## Aminodeoxychorismate lyase (SAUSA300_0700), Staphylococcus aureus [A0A0H2XIU9]

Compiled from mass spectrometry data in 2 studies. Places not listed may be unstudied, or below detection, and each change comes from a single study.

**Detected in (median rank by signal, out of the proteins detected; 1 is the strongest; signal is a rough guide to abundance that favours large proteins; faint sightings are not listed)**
• cultured cells; rank 1200 of 1900 (1 study)

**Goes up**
• Staphylococcus aureus JE2 (MRSA) cultures grown on agar; growth in milk vs growth on BHI: quantified only in Milk (n=5)
• Staphylococcus aureus JE2 (MRSA) cultures grown on agar; growth in milk vs growth on bovine serum: quantified only in Milk (n=5)

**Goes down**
• Staphylococcus aureus USA300 Lac (JE2) cells; 6 µM L15 (5 h) vs DMSO: 2.2-fold (n=4)